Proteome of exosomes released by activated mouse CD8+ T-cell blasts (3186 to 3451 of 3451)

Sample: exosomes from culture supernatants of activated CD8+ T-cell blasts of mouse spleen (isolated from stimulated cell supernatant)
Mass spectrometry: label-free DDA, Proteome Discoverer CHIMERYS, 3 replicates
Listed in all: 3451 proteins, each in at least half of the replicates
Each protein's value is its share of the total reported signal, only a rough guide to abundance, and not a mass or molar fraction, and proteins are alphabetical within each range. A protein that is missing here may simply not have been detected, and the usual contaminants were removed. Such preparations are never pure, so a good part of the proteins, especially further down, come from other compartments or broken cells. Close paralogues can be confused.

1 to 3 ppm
Abhd17a [annotated in: cell membrane and endosome membrane]
Acaa2 [annotated in: mitochondrion]
Acot8 [annotated in: peroxisome]
Adar [annotated in: cytoplasm and nucleus]
Adrm1 [annotated in: cytoplasm and nucleus]
Afg3l2 [annotated in: mitochondrion]
Agpat3 [annotated in: endoplasmic reticulum and nucleus]
Akr1c13
Alg8 [annotated in: endoplasmic reticulum]
Alkbh6 [annotated in: cytoplasm and nucleus]
Amdhd2
Anapc2
Anapc5 [annotated in: nucleus and cytoplasm]
Ap1s2 [annotated in: Golgi and cytoplasmic vesicle membrane]
Ap3m1 [annotated in: Golgi and cytoplasmic vesicle membrane]
Arrb1 [annotated in: cytoplasm and nucleus]
Atp11a [annotated in: cell membrane and early endosome]
Atp5mg [annotated in: mitochondrion]
Atp6ap1 [annotated in: endoplasmic reticulum and cytoplasmic vesicle]
Atp6v0a2 [annotated in: cell membrane and endosome membrane]
Atp6v1f [annotated in: cytoplasmic vesicle and secretory vesicle]
Atp7a [annotated in: Golgi and cell membrane]
B3GNT2 [annotated in: Golgi]
B4galt5 [annotated in: Golgi]
B4gat1 [annotated in: Golgi]
Bag1 [annotated in: nucleus and cytoplasm]
Bcam [annotated in: cell membrane]
Bud23 [annotated in: nucleus and nucleoplasm]
Cd70 [annotated in: cell membrane]
Cd72 [annotated in: membrane]
Cdc16
Cdc42se1 [annotated in: cytoplasm and cytoskeleton]
Cdca3 [annotated in: cytoplasm and cytosol]
Cdca7l [annotated in: cytoplasm and nucleus]
Cdk7 [annotated in: nucleus and cytoplasm]
Cebpz [annotated in: nucleus]
Cep162 [annotated in: cytoplasm and cytoskeleton]
Chmp5 [annotated in: cytoplasm and cytosol]
Chrac1 [annotated in: nucleus]
Cnnm3 [annotated in: cell membrane]
Cnot2 [annotated in: cytoplasm and nucleus]
Cog3 [annotated in: Golgi]
Cog4 [annotated in: cytoplasm and cytosol]
Cryl1 [annotated in: cytoplasm]
Cstf1 [annotated in: nucleus]
Cstf2t [annotated in: nucleus]
Ctcf [annotated in: nucleus and nucleoplasm]
Cyb5r4 [annotated in: endoplasmic reticulum]
Cyria [annotated in: membrane]
Dbr1 [annotated in: nucleus]
Dcun1d5 [annotated in: nucleus and cytoplasm]
Derpc [annotated in: nucleus]
Des [annotated in: cytoplasm and myofibril]
Dhrs7b [annotated in: endoplasmic reticulum]
Dld [annotated in: mitochondrion and nucleus]
Dtnb [annotated in: cytoplasm and postsynaptic density]
Epha2 [annotated in: cell membrane and cell projection]
Ercc6l [annotated in: chromosome and centromere]
Ermp1 [annotated in: endoplasmic reticulum]
Etfdh [annotated in: mitochondrion]
Fads2 [annotated in: endoplasmic reticulum]
Fam118a [annotated in: membrane]
Fam162a [annotated in: mitochondrion]
Fam177a1
Fanci [annotated in: nucleus and cytoplasm]
Frg1 [annotated in: nucleus and cajal body]
Fsaf1 [annotated in: chromosome and nucleus]
Ftsj1 [annotated in: cytoplasm and nucleus]
Fxr1 [annotated in: cytoplasm and cytoplasmic ribonucleoprotein granule]
Galns [annotated in: lysosome]
Gcdh [annotated in: mitochondrion]
Gga3 [annotated in: Golgi and endosome membrane]
Gins4 [annotated in: nucleus and chromosome]
Git1 [annotated in: cytoplasm and presynapse]
Glmp [annotated in: lysosome]
Golph3l [annotated in: Golgi]
Gpatch4
Gpc6 [annotated in: cell membrane and secreted]
Gpn1 [annotated in: cytoplasm and nucleus]
Grpel1 [annotated in: mitochondrion]
Grsf1 [annotated in: mitochondrion]
Haus3 [annotated in: cytoplasm and cytoskeleton]
Hmgb3 [annotated in: nucleus and chromosome]
Hmox2 [annotated in: microsome membrane and endoplasmic reticulum]
Hsdl2 [annotated in: peroxisome and mitochondrion]
Htt [annotated in: cytoplasm and nucleus]
Hycc2 [annotated in: cytoplasm and cytosol]
Idh1 [annotated in: cytoplasm and cytosol]
Ifrd2
Insr [annotated in: cell membrane and recycling endosome membrane]
Ints5 [annotated in: nucleus and cytoplasm]
Itgb1bp1 [annotated in: nucleus and cytoplasm]
Kbtbd11
Kif20b [annotated in: nucleus and cytoplasm]
Kif22 [annotated in: nucleus and cytoplasm]
Kifc1 [annotated in: nucleus and cytoplasm]
Klhl9
Lair1 [annotated in: cell membrane]
Lamtor2 [annotated in: late endosome membrane and lysosome]
Lats1 [annotated in: cytoplasm and cytoskeleton]
Lipa [annotated in: lysosome]
Llgl1 [annotated in: early endosome membrane and Golgi]
Lpcat3 [annotated in: endoplasmic reticulum]
Lrrc1 [annotated in: cytoplasm and membrane]
Lrrk1 [annotated in: cytoplasm and cell membrane]
Lsm8 [annotated in: nucleus]
Mbd2 [annotated in: nucleus and chromosome]
Mepce [annotated in: nucleus]
Mettl13 [annotated in: cytoplasm and nucleus]
Mettl5 [annotated in: nucleus and presynapse]
Micu2 [annotated in: mitochondrion]
Mndal [annotated in: nucleus]
Mre11 [annotated in: nucleus and chromosome]
Mrpl15 [annotated in: mitochondrion]
Mrpl24 [annotated in: mitochondrion]
Mrpl47 [annotated in: mitochondrion]
Mrpl49 [annotated in: mitochondrion]
Msmo1 [annotated in: endoplasmic reticulum]
Myef2 [annotated in: nucleus]
Naxd [annotated in: mitochondrion]
Ncapg2 [annotated in: nucleus]
Ncbp2 [annotated in: nucleus and cytoplasm]
Ncdn [annotated in: cytoplasm and cytosol]
Ncf1 [annotated in: cytoplasm and cytosol]
Ncor1 [annotated in: nucleus]
Nedd1 [annotated in: cytoplasm and cytoskeleton]
Nelfb [annotated in: nucleus]
Ngdn [annotated in: nucleus and nucleolus]
Nmt2 [annotated in: cytoplasm and membrane]
Nt5dc3
Nudcd2 [annotated in: chromosome and centromere]
Nudt9 [annotated in: mitochondrion]
Nup54 [annotated in: nucleus and nuclear pore complex]
Nxn [annotated in: cytoplasm and cytosol]
Opa1 [annotated in: mitochondrion]
Orc4 [annotated in: nucleus]
Osbpl8 [annotated in: endoplasmic reticulum and nucleus]
Otud7b [annotated in: cytoplasm and nucleus]
P01738 T-cell receptor alpha chain V region PHDS58
Pak6 [annotated in: cytoplasm and nucleus]
Paxbp1 [annotated in: nucleus]
Pc [annotated in: mitochondrion]
Pccb [annotated in: mitochondrion]
Pcid2 [annotated in: cytoplasm and nucleus]
Pcif1 [annotated in: nucleus]
Pdcl [annotated in: cell projection and cilium]
Pde7a [annotated in: cytoplasm and cytosol]
Pdk1 [annotated in: mitochondrion]
Pdlim1 [annotated in: cytoplasm and cytoskeleton]
Pfdn5 [annotated in: nucleus]
Pgm2 [annotated in: cytoplasm and cytosol]
Phpt1 [annotated in: cytoplasm]
Pigk [annotated in: endoplasmic reticulum]
Plekha2 [annotated in: cytoplasm and cell membrane]
Pls3 [annotated in: cytoplasm]
Pnkp [annotated in: nucleus]
Pogz [annotated in: nucleus and chromosome]
Ppan [annotated in: nucleus and nucleolus]
Ppp1r14b [annotated in: cytoplasm]
Prkab1
Prkag2
Prpf39 [annotated in: nucleus]
Psmd10 [annotated in: cytoplasm and nucleus]
Pum2 [annotated in: cytoplasm and cytoplasmic granule]
Qsox2 [annotated in: membrane]
Rab11fip1 [annotated in: recycling endosome and cytoplasmic vesicle]
Rab32 [annotated in: mitochondrion and cytoplasmic vesicle]
Rab33b [annotated in: Golgi and preautophagosomal structure membrane]
Rabl3
Ranbp6 [annotated in: cytoplasm and nucleus]
Rbm14 [annotated in: nucleus and nucleolus]
Rbm3 [annotated in: nucleus and cytoplasm]
Rbms1 [annotated in: nucleus]
Rex1bd
Rhoq [annotated in: cytoplasm and cell membrane]
Rigi [annotated in: cytoplasm and cell projection]
Riok3 [annotated in: cytoplasm]
Rnaseh2a [annotated in: nucleus]
Rnf114 [annotated in: cytoplasm and nucleus]
Rpap3
Rpp14 [annotated in: nucleus and nucleolus]
Rpp40 [annotated in: nucleus and nucleolus]
Rspry1 [annotated in: secreted]
RtcA [annotated in: nucleus and nucleoplasm]
Rwdd4
Rxra [annotated in: nucleus and cytoplasm]
Scrn2
Sephs2
Sepsecs [annotated in: cytoplasm]
Sh3bgrl [annotated in: cytoplasm and cytosol]
Sh3glb2 [annotated in: cytoplasm]
Skic3 [annotated in: cytoplasm and nucleus]
Slc12a6 [annotated in: cell membrane and basolateral cell membrane]
Slc25a1 [annotated in: mitochondrion]
Slc2a9 [annotated in: basolateral cell membrane and apical cell membrane]
Slc33a1 [annotated in: endoplasmic reticulum]
Spast [annotated in: membrane and endoplasmic reticulum]
Sphk1 [annotated in: cytoplasm and endosome membrane]
Sppl2b [annotated in: cell membrane and Golgi]
Sptlc1 [annotated in: endoplasmic reticulum]
Ssbp3 [annotated in: nucleus]
Stoml2 [annotated in: cell membrane and mitochondrion]
Syne3 [annotated in: nucleus and rough endoplasmic reticulum]
Sytl1 [annotated in: endomembrane system and cell membrane]
Sytl2 [annotated in: melanosome membrane and cell membrane]
Tbce [annotated in: cytoplasm and cytoskeleton]
Tbp [annotated in: nucleus]
Thada
Thoc6 [annotated in: nucleus]
Timm50 [annotated in: mitochondrion]
Tkfc
Tm9sf1 [annotated in: lysosome and cytoplasmic vesicle]
Tmem168 [annotated in: nucleus]
Tmem97 [annotated in: rough endoplasmic reticulum membrane and nucleus]
Tmx2 [annotated in: endoplasmic reticulum and mitochondrion]
Tnfrsf14 [annotated in: cell membrane]
Trim14 [annotated in: mitochondrion and cytoplasmic vesicle]
Trim33 [annotated in: nucleus]
Trmt5 [annotated in: mitochondrion and nucleus]
Ttf2 [annotated in: cytoplasm and nucleus]
Tubgcp3 [annotated in: cytoplasm and cytoskeleton]
Txk [annotated in: cytoplasm and nucleus]
Tyro3 [annotated in: cell membrane]
Uap1 [annotated in: cytoplasm and cytosol]
Uevld
Ufd1 [annotated in: nucleus and cytoplasm]
Unc119 [annotated in: cytoplasm and cytoskeleton]
Urb1 [annotated in: nucleus and nucleolus]
Usp1 [annotated in: nucleus]
Utp3 [annotated in: nucleus and nucleolus]
Vkorc1l1 [annotated in: endoplasmic reticulum]
Vps26c [annotated in: endosome]
Vps33a [annotated in: cytoplasmic vesicle and late endosome membrane]
Vps33b [annotated in: late endosome membrane and lysosome]
Vwa8 [annotated in: mitochondrion]
Wapl [annotated in: nucleus and chromosome]
Wdr20 [annotated in: cytoplasm and nucleus]
Wdr33 [annotated in: nucleus]
Wdr70
Xab2 [annotated in: nucleus]
Xrcc5 [annotated in: nucleus and nucleolus]
Yes1 [annotated in: cell membrane and cytoplasm]
Zbtb8os
Zc3h15 [annotated in: cytoplasm and nucleus]
Zfand2b [annotated in: endoplasmic reticulum]

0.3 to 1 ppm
Abhd12 [annotated in: endoplasmic reticulum and mitochondrion]
Adck1 [annotated in: mitochondrion]
Ash2l [annotated in: nucleus]
Bcl2l1 [annotated in: mitochondrion and nucleus]
Ca12 [annotated in: membrane and cell membrane]
Dnph1 [annotated in: cytoplasm and nucleus]
Fadd [annotated in: cytoplasm]
Galt
Hdhd2
Ipo8 [annotated in: cytoplasm and nucleus]
Nrde2 [annotated in: nucleus and nucleolus]
Ppm1b [annotated in: cytoplasm and cytosol]
Rcbtb1 [annotated in: nucleus]
Rrp8 [annotated in: nucleus and nucleolus]
Scpep1 [annotated in: secreted]
Sqle [annotated in: microsome membrane and endoplasmic reticulum]
Ssr3 [annotated in: endoplasmic reticulum]
Tmem115 [annotated in: Golgi]
Trim16 [annotated in: cytoplasm]

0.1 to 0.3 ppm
Hacd2 [annotated in: endoplasmic reticulum]
Zdhhc3 [annotated in: Golgi]